## BT_0350, Xylulose kinase (Xylulokinase), Bacteroides thetaiotaomicron

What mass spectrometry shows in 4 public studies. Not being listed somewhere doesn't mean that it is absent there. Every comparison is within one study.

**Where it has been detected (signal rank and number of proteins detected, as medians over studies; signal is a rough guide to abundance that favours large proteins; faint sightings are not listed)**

  cultured cells (Bacteroides thetaiotaomicron with Agathobacter rectalis): #1200 of 2000 (1 study)
  cultured cells: #1300 of 2000 (3 studies, 550 to 1300)

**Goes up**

  egg-white protein vs glucose as sole carbon source, in Bacteroides thetaiotaomicron VPI-5482 cultures in minimal medium: 5.6× (n=3)
  mucin vs glucose as sole carbon source, in Bacteroides thetaiotaomicron VPI-5482 cultures in minimal medium: 5× (n=3)
  soy protein vs glucose as sole carbon source, in Bacteroides thetaiotaomicron VPI-5482 cultures in minimal medium: 14× (n=3)
  yeast protein vs glucose as sole carbon source, in Bacteroides thetaiotaomicron VPI-5482 cultures in minimal medium: 4.4× (n=3)

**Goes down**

  BT1221 (G6PDH) deletion vs wild type, in whole cells of Bacteroides thetaiotaomicron VPI-5482: 3.7× (n=6)